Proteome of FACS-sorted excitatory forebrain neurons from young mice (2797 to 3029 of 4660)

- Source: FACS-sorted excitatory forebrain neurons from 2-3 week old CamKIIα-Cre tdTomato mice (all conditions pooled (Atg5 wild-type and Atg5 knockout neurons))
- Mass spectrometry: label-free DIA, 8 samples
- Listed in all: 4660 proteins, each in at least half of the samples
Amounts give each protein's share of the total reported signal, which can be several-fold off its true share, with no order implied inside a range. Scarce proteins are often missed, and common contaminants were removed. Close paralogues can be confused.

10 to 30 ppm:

| Gene name | Accession | Protein name |
| --- | --- | --- |
| Aarsd1 | Q3THG9 | Alanyl-tRNA editing protein Aarsd1 |
| Ablim2 | Q8BL65 | Actin-binding LIM protein 2 |
| Acaca | Q5SWU9 | Acetyl-CoA carboxylase 1 |
| Acp6 | Q8BP40 | Lysophosphatidic acid phosphatase type 6 |
| Acta2/Actg2 | P62737 | Actin, aortic smooth muscle |
| Actr8 | Q8R2S9 | Actin-related protein 8 |
| Aff4 | Q9ESC8 | AF4/FMR2 family member 4 |
| Agps | Q8C0I1 | Alkyldihydroxyacetonephosphate synthase, peroxisomal |
| Alkbh5 | Q3TSG4 | RNA demethylase ALKBH5 |
| Ap3b1 | Q9Z1T1 | AP-3 complex subunit beta-1 |
| Ap3s2 | Q8BSZ2 | AP-3 complex subunit sigma-2 |
| Apba1 | B2RUJ5 | Amyloid-beta A4 precursor protein-binding family A member 1 |
| Aplp2 | Q06335 | Amyloid beta precursor like protein 2 |
| Apool | Q78IK4 | MICOS complex subunit Mic27 |
| Arfgap1 | Q9EPJ9 | ADP-ribosylation factor GTPase-activating protein 1 |
| Arfgef2 | A2A5R2 | Brefeldin A-inhibited guanine nucleotide-exchange protein 2 |
| Arhgef18 | Q6P9R4 | Rho guanine nucleotide exchange factor 18 |
| Asap1 | Q9QWY8 | Arf-GAP with SH3 domain, ANK repeat and PH domain-containing protein 1 |
| Atg3 | Q9CPX6 | Ubiquitin-like-conjugating enzyme ATG3 |
| Atxn1 | P54254 | Ataxin-1 |
| B3glct | Q8BHT6 | Beta-1,3-glucosyltransferase |
| B4galnt1 | Q09200 | Beta-1,4 N-acetylgalactosaminyltransferase 1 |
| Bax | Q07813 | Apoptosis regulator BAX |
| Birc6 | O88738 | Dual E2 ubiquitin-conjugating enzyme/E3 ubiquitin-protein ligase BIRC6 |
| Bop1 | P97452 | Ribosome biogenesis protein BOP1 |
| Btf3 | Q64152 | Transcription factor BTF3 |
| Cacnb4 | Q8R0S4 | Voltage-dependent L-type calcium channel subunit beta-4 |
| Cad | B2RQC6 | Multifunctional protein CAD |
| Ccdc93 | Q7TQK5 | Coiled-coil domain-containing protein 93 |
| Ccnh | Q61458 | Cyclin-H |
| Cdc42 | P60766 | Cell division control protein 42 homolog |
| Cep170b | Q80U49 | Centrosomal protein of 170 kDa protein B |
| Chmp2b | Q8BJF9 | Charged multivesicular body protein 2b |
| Clock | O08785 | Circadian locomoter output cycles protein kaput |
| Clpx | Q9JHS4 | ATP-dependent clpX-like chaperone, mitochondrial |
| Colgalt1 | Q8K297 | Procollagen galactosyltransferase 1 |
| Cpeb3 | Q7TN99 | Cytoplasmic polyadenylation element-binding protein 3 |
| Cplx2 | P84086 | Complexin-2 |
| Ctdspl2 | Q8BG15 | CTD small phosphatase-like protein 2 |
| Ctnna2 | Q61301 | Catenin alpha-2 |
| Ctsa | P16675 | Lysosomal protective protein |
| Cttnbp2 | B9EJA2 | Cortactin-binding protein 2 |
| Custos | Q3UY34 | Protein CUSTOS |
| Cux1 | P53564 | Homeobox protein cut-like 1 |
| Dcaf1 | Q80TR8 | DDB1- and CUL4-associated factor 1 |
| Dcaf11 | Q91VU6 | DDB1- and CUL4-associated factor 11 |
| Dclk2 | Q6PGN3 | Serine/threonine-protein kinase DCLK2 |
| Ddx50 | Q99MJ9 | ATP-dependent RNA helicase DDX50 |
| Dennd10 | Q9D8N2 | DENN domain-containing protein 10 |
| Dhx8 | A2A4P0 | ATP-dependent RNA helicase DHX8 |
| Dnajb2 | Q9QYI5 | DnaJ homolog subfamily B member 2 |
| Dnttip2 | Q8R2M2 | Deoxynucleotidyltransferase terminal-interacting protein 2 |
| Dpp8 | Q80YA7 | Dipeptidyl peptidase 8 |
| Ebna1bp2 | Q9D903 | Probable rRNA-processing protein EBP2 |
| Ech1 | O35459 | Delta(3,5)-Delta(2,4)-dienoyl-CoA isomerase, mitochondrial |
| Ecsit | Q9QZH6 | Evolutionarily conserved signaling intermediate in Toll pathway, mitochondrial |
| Eef1e1 | Q9D1M4 | Eukaryotic translation elongation factor 1 epsilon-1 |
| Eif2b1 | Q99LC8 | Translation initiation factor eIF2B subunit alpha |
| Elmod1 | Q3V1U8 | ELMO domain-containing protein 1 |
| Elob | P62869 | Elongin-B |
| Enc1 | O35709 | Ectoderm-neural cortex protein 1 |
| Enpp2 | Q9R1E6 | Autotaxin |
| Eogt | Q8BYW9 | EGF domain-specific O-linked N-acetylglucosamine transferase |
| Erh | P84089 | Enhancer of rudimentary homolog |
| Etnppl | Q8BWU8 | Ethanolamine-phosphate phospho-lyase |
| Fads1 | Q920L1 | Acyl-CoA (8-3)-desaturase |
| Far1 | Q922J9 | Fatty acyl-CoA reductase 1 |
| Fbxo3 | Q9DC63 | F-box only protein 3 |
| Fbxo38 | Q8BMI0 | F-box only protein 38 |
| Fhip1b | Q3U2I3 | FHF complex subunit HOOK-interacting protein 1B |
| Flot2 | Q60634 | Flotillin-2 |
| Foxp1 | P58462 | Forkhead box protein P1 |
| Gfod1 | Q3UHD2 | Glucose-fructose oxidoreductase domain-containing protein 1 |
| Gga3 | Q8BMI3 | ADP-ribosylation factor-binding protein GGA3 |
| Gosr1 | O88630 | Golgi SNAP receptor complex member 1 |
| Gprin3 | Q8BWS5 | G protein-regulated inducer of neurite outgrowth 3 |
| Gss | P51855 | Glutathione synthetase |
| Gtf2h4 | O70422 | General transcription factor IIH subunit 4 |
| Gtf3c2 | Q8BL74 | General transcription factor 3C polypeptide 2 |
| Hars2 | Q99KK9 | Histidine--tRNA ligase, mitochondrial |
| Hectd1 | Q69ZR2 | E3 ubiquitin-protein ligase HECTD1 |
| Hibch | Q8QZS1 | 3-hydroxyisobutyryl-CoA hydrolase, mitochondrial |
| Hmgcl | P38060 | Hydroxymethylglutaryl-CoA lyase, mitochondrial |
| Htra2 | Q9JIY5 | Serine protease HTRA2, mitochondrial |
| Ide | Q9JHR7 | Insulin-degrading enzyme |
| Imp3 | Q921Y2 | U3 small nucleolar ribonucleoprotein protein IMP3 |
| Ints2 | Q80UK8 | Integrator complex subunit 2 |
| Ints7 | Q7TQK1 | Integrator complex subunit 7 |
| Ipo4 | Q8VI75 | Importin-4 |
| Isca1 | Q9D924 | Iron-sulfur cluster assembly 1 homolog, mitochondrial |
| Jmjd6 | Q9ERI5 | Bifunctional arginine demethylase and lysyl-hydroxylase JMJD6 |
| Kcnq2 | Q9Z351 | Potassium voltage-gated channel subfamily KQT member 2 |
| Kctd1 | Q5M956 | BTB/POZ domain-containing protein KCTD1 |
| Keap1 | Q9Z2X8 | Kelch-like ECH-associated protein 1 |
| Kif5c | P28738 | Kinesin heavy chain isoform 5C |
| Kif9 | Q9WV04 | Kinesin-like protein KIF9 |
| Lcp1 | Q61233 | Plastin-2 |
| Lemd2 | Q6DVA0 | LEM domain-containing protein 2 |
| Llgl1 | Q80Y17 | Lethal(2) giant larvae protein homolog 1 |
| Lmf1 | Q3U3R4 | Lipase maturation factor 1 |
| Mad2l1 | Q9Z1B5 | Mitotic spindle assembly checkpoint protein MAD2A |
| Maged1 | Q9QYH6 | Melanoma-associated antigen D1 |
| Maneal | Q6P1J0 | Glycoprotein endo-alpha-1,2-mannosidase-like protein |
| Map4k5 | Q8BPM2 | Mitogen-activated protein kinase kinase kinase kinase 5 |
| Mbtd1 | Q6P5G3 | MBT domain-containing protein 1 |
| Mccc2 | Q3ULD5 | Methylcrotonoyl-CoA carboxylase beta chain, mitochondrial |
| Mcm2 | P97310 | DNA replication licensing factor MCM2 |
| Mcm3 | P25206 | DNA replication licensing factor MCM3 |
| Med6 | Q921D4 | Mediator of RNA polymerase II transcription subunit 6 |
| Mgat2 | Q921V5 | Alpha-1,6-mannosyl-glycoprotein 2-beta-N-acetylglucosaminyltransferase |
| Minpp1 | Q9Z2L6 | Multiple inositol polyphosphate phosphatase 1 |
| Mmaa | Q8C7H1 | Methylmalonic aciduria type A homolog, mitochondrial |
| Mri1 | Q9CQT1 | Methylthioribose-1-phosphate isomerase |
| Mrpl28 | Q9D1B9 | Large ribosomal subunit protein bL28m |
| Mrpl39 | Q9JKF7 | Large ribosomal subunit protein mL39 |
| Mrpl41 | Q9CQN7 | Large ribosomal subunit protein mL41 |
| Mrps23 | Q8VE22 | Small ribosomal subunit protein mS23 |
| Msi2 | Q920Q6 | RNA-binding protein Musashi homolog 2 |
| Mvd | Q99JF5 | Diphosphomevalonate decarboxylase |
| Ndufv2 | Q9D6J6 | NADH dehydrogenase [ubiquinone] flavoprotein 2, mitochondrial |
| Neu1 | O35657 | Sialidase-1 |
| Nf1 | Q04690 | Neurofibromin |
| Nifk | Q91VE6 | MKI67 FHA domain-interacting nucleolar phosphoprotein |
| Nme3 | Q9WV85 | Nucleoside diphosphate kinase 3 |
| Nmnat1 | Q9EPA7 | Nicotinamide/nicotinic acid mononucleotide adenylyltransferase 1 |
| Npc2 | Q9Z0J0 | NPC intracellular cholesterol transporter 2 |
| Nr4a3 | Q9QZB6 | Nuclear receptor subfamily 4 group A member 3 |
| Nrbp1 | Q99J45 | Nuclear receptor-binding protein |
| Nrdc | Q8BHG1 | Nardilysin |
| Nrxn1 | Q9CS84 | Neurexin-1 |
| Nup58 | Q8R332 | Nucleoporin p58/p45 |
| Odr4 | Q4PJX1 | Protein odr-4 homolog |
| Oplah | Q8K010 | 5-oxoprolinase |
| P2ry12 | Q9CPV9 | P2Y purinoceptor 12 |
| Palm | Q9Z0P4 | Paralemmin-1 |
| Pam | P97467 | Peptidyl-glycine alpha-amidating monooxygenase |
| Paxbp1 | P58501 | PAX3- and PAX7-binding protein 1 |
| Pcm1 | Q9R0L6 | Pericentriolar material 1 protein |
| Pcyt1b | Q811Q9 | Choline-phosphate cytidylyltransferase B |
| Pelo | Q80X73 | Protein pelota homolog |
| Pex11b | Q9Z210 | Peroxisomal membrane protein 11B |
| Pex5l | Q8C437 | PEX5-related protein |
| Pi4ka | E9Q3L2 | Phosphatidylinositol 4-kinase alpha |
| Pigk | Q9CXY9 | GPI-anchor transamidase |
| Pigu | Q8K358 | GPI-anchor transamidase component PIGU |
| Pitpnm3 | Q3UHE1 | Membrane-associated phosphatidylinositol transfer protein 3 |
| Pofut2 | Q8VHI3 | GDP-fucose protein O-fucosyltransferase 2 |
| Pon2 | Q62086 | Serum paraoxonase/arylesterase 2 |
| Porcn | Q9JJJ7 | Protein-serine O-palmitoleoyltransferase porcupine |
| Ppp2r5a | Q6PD03 | Serine/threonine-protein phosphatase 2A 56 kDa regulatory subunit alpha isoform |
| Ppp2r5b | Q6PD28 | Serine/threonine-protein phosphatase 2A 56 kDa regulatory subunit beta isoform |
| Ppp6r3 | Q922D4 | Serine/threonine-protein phosphatase 6 regulatory subunit 3 |
| Prickle2 | Q80Y24 | Prickle-like protein 2 |
| Prkrip1 | Q9CWV6 | PRKR-interacting protein 1 |
| Prp4k | Q61136 | Serine/threonine-protein kinase PRP4 homolog |
| Prr3 | Q811B5 | Proline-rich protein 3 |
| Prrc2b | Q7TPM1 | Protein PRRC2B |
| Psme3ip1 | Q91WE2 | PSME3-interacting protein |
| Ptk2 | P34152 | Focal adhesion kinase 1 |
| Ptpra | P18052 | Receptor-type tyrosine-protein phosphatase alpha |
| Rab11fip2 | G3XA57 | Rab11 family-interacting protein 2 |
| Rab39b | Q8BHC1 | Ras-related protein Rab-39B |
| Rabgap1 | A2AWA9 | Rab GTPase-activating protein 1 |
| Rad50 | P70388 | DNA repair protein RAD50 |
| Rasgrf1 | P27671 | Ras-specific guanine nucleotide-releasing factor 1 |
| Rbm28 | Q8CGC6 | RNA-binding protein 28 |
| Rexo4 | Q6PAQ4 | RNA exonuclease 4 |
| Rgs7 | O54829 | Regulator of G-protein signaling 7 |
| Rlbp1 | Q9Z275 | Retinaldehyde-binding protein 1 |
| Rpap3 | Q9D706 | RNA polymerase II-associated protein 3 |
| Rrp1 | P56183 | Ribosomal RNA processing protein 1 homolog A |
| Rrs1 | Q9CYH6 | Ribosome biogenesis regulatory protein homolog |
| Rundc3a | O08576 | RUN domain-containing protein 3A |
| Sap30bp | Q02614 | SAP30-binding protein |
| Sar1b | Q9CQC9 | Small COPII coat GTPase SAR1B |
| Sbf1 | Q6ZPE2 | Myotubularin-related protein 5 |
| Scaf8 | Q6DID3 | SR-related and CTD-associated factor 8 |
| Scarb2 | O35114 | Lysosome membrane protein 2 |
| Scyl2 | Q8CFE4 | SCY1-like protein 2 |
| Sec23b | Q9D662 | Protein transport protein Sec23B |
| Septin6 | Q9R1T4 | Septin-6 |
| Setd1a | E9PYH6 | Histone-lysine N-methyltransferase SETD1A |
| Setd2 | E9Q5F9 | Histone-lysine N-methyltransferase SETD2 |
| Shprh | Q7TPQ3 | E3 ubiquitin-protein ligase SHPRH |
| Sipa1l1 | Q8C0T5 | Signal-induced proliferation-associated 1-like protein 1 |
| Slc2a1 | P17809 | Solute carrier family 2, facilitated glucose transporter member 1 |
| Slc6a17 | Q8BJI1 | Sodium-dependent neutral amino acid transporter SLC6A17 |
| Slc7a5 | Q9Z127 | Large neutral amino acids transporter small subunit 1 |
| Smad2 | Q62432 | Mothers against decapentaplegic homolog 2 |
| Smc5 | Q8CG46 | Structural maintenance of chromosomes protein 5 |
| Smpd1 | Q04519 | Sphingomyelin phosphodiesterase |
| Sms | P97355 | Spermine synthase |
| Snrpe | P62305 | Small nuclear ribonucleoprotein E |
| Spats2l | Q91WJ7 | SPATS2-like protein |
| Spen | Q62504 | Msx2-interacting protein |
| Sphkap | Q6NSW3 | A-kinase anchor protein SPHKAP |
| Srpra | Q9DBG7 | Signal recognition particle receptor subunit alpha |
| St3gal3 | P97325 | CMP-N-acetylneuraminate-beta-1,4-galactoside alpha-2,3-sialyltransferase |
| St7 | Q99M96 | Suppressor of tumorigenicity 7 protein |
| Stk39 | Q9Z1W9 | STE20/SPS1-related proline-alanine-rich protein kinase |
| Stmn3 | O70166 | Stathmin-3 |
| Stx16 | Q8BVI5 | Syntaxin-16 |
| Supt7l | Q9CZV5 | STAGA complex 65 subunit gamma |
| Syne2 | Q6ZWQ0 | Nesprin-2 |
| Syt11 | Q9R0N3 | Synaptotagmin-11 |
| Tada1 | Q99LM9 | Transcriptional adapter 1 |
| Taf5 | Q8C092 | Transcription initiation factor TFIID subunit 5 |
| Tbc1d15 | Q9CXF4 | TBC1 domain family member 15 |
| Tbpl1 | P62340 | TATA box-binding protein-like 1 |
| Tmtc3 | Q8BRH0 | Protein O-mannosyl-transferase TMTC3 |
| Tnpo1 | Q8BFY9 | Transportin-1 |
| Tox4 | Q8BU11 | TOX high mobility group box family member 4 |
| Tp53rkb | Q99PW4 | EKC/KEOPS complex subunit Tp53rkb |
| Tpd52l2 | Q9CYZ2 | Tumor protein D54 |
| Tpt1 | P63028 | Translationally-controlled tumor protein |
| Trip12 | G5E870 | E3 ubiquitin-protein ligase TRIP12 |
| Trmt1 | Q3TX08 | tRNA (guanine(26)-N(2))-dimethyltransferase |
| Trub1 | Q8C0D0 | Pseudouridylate synthase TRUB1 |
| Tspyl5 | Q69ZB3 | Testis-specific Y-encoded-like protein 5 |
| Ubr7 | Q8BU04 | Putative E3 ubiquitin-protein ligase UBR7 |
| Ufc1 | Q9CR09 | Ubiquitin-fold modifier-conjugating enzyme 1 |
| Ufsp2 | Q99K23 | Ufm1-specific protease 2 |
| Usp47 | Q8BY87 | Ubiquitin carboxyl-terminal hydrolase 47 |
| Utp11 | Q9CZJ1 | Probable U3 small nucleolar RNA-associated protein 11 |
| Vat1 | Q62465 | Synaptic vesicle membrane protein VAT-1 homolog |
| Vat1l | Q80TB8 | Synaptic vesicle membrane protein VAT-1 homolog-like |
| Yme1l1 | O88967 | ATP-dependent zinc metalloprotease YME1L1 |
| Ythdc2 | B2RR83 | 3'-5' RNA helicase YTHDC2 |
| Zeb2 | Q9R0G7 | Zinc finger E-box-binding homeobox 2 |
| Zhx2 | Q8C0C0 | Zinc fingers and homeoboxes protein 2 |
| Zmiz1 | Q6P1E1 | Zinc finger MIZ domain-containing protein 1 |
| Zmynd11 | Q8R5C8 | Zinc finger MYND domain-containing protein 11 |
| Znf592 | Q8BHZ4 | Zinc finger protein 592 |